## CASD1 N-acetylneuraminate (7)9-O-acetyltransferase in Homo sapiens

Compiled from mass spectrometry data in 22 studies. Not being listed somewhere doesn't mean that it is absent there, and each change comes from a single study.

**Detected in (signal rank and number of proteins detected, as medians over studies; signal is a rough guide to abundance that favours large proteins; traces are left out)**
- colon organoids | no. 3800 of 7500 (1 study)
- transplanted colon organoids | no. 3800 of 6700 (1 study)
- colorectal tumor | no. 5200 of 10000 (1 study)
- colon goblet cells | no. 4400 of 6800 (1 study)
- COR-L24 cells | no. 5100 of 8500 (1 study)
- induced pluripotent stem cells | no. 5000 of 7900 (1 study)
- SH-SY5Y cells | no. 5500 of 9400 (1 study)
- A375 cells | no. 6000 of 9000 (1 study)
- HCT116 cells | no. 6100 of 9000 (1 study)
- embryoid bodies | no. 6600 of 9500 (1 study)
- iPSC-derived cardiomyocytes | no. 7700 of 11000 (1 study)

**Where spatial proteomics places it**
- Golgi apparatus | iNeurons

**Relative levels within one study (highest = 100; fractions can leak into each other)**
- SK-BR-3 cells 100, LCC2 cells 60, HCC1187 cells 59, HCC70 cells 56, down to HCC1937 cells 47
- HCC1419 cells 100, HCC1143 cells 84, CAL-51 cells 64, MCF7 cells 57, down to T47D cells 47
- MDA-MB-453 cells 100, BT-549 cells 50, MDA-MB-231 cells 44, SUM185PE cells 43, down to HCC1599 cells 36
- MOLT-13 cells 100, MOLT-4 cells 95, PEER cells 92, COG-LL-317 cells 88, down to Kasumi-10 cells 37

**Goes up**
- 14 days of differentiation (PBS) vs undifferentiated [human neural stem cells differentiated in culture for 14 days vs human neural stem cells in culture]: 2.1x (n=3)
- day 7 of neuronal induction vs undifferentiated iPSCs [human iPSC-derived cells carrying doxycycline-inducible NGN2, cultured feeder-free]: 2.7x (n=3)
- day 14 of neuronal induction vs undifferentiated iPSCs [human iPSC-derived cells carrying doxycycline-inducible NGN2, cultured feeder-free]: 2.6x (n=3)
- erdafitinib-resistant vs parental [human JMSU1 bladder cancer cells]: 1.6x (n=3)
- 10 nM R1881 vs ethanol vehicle [human LNCaP cells grown in charcoal-stripped serum medium]: 2.3x (n=3)
- 1 nM R1881 for 28 h vs DMSO [human VCaP prostate cancer cells after 2 days in hormone-deprived medium]: 3.2x (n=3)

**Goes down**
- colon tumour vs non-tumour mucosa [extracellular vesicles isolated from the interstitium of human colon tissue]: 2.7x (n=10)
- colorectal cancer tumor vs adjacent normal tissue [colon tissue from colorectal cancer patients]: 1.9x (n=45)
- squamous cell carcinoma vs adenocarcinoma [early-stage non-small cell lung cancer tumours]: 1.4x (n=32)

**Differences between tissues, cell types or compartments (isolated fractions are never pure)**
- late vs early endosomes, infected without amphotericin B [Homo sapiens A549 cells]: 2.7x lower (n=3)
- membrane/organelle fraction vs cytosol, resting cells [Homo sapiens CD4+ T cells]: 1.8x higher (n=3)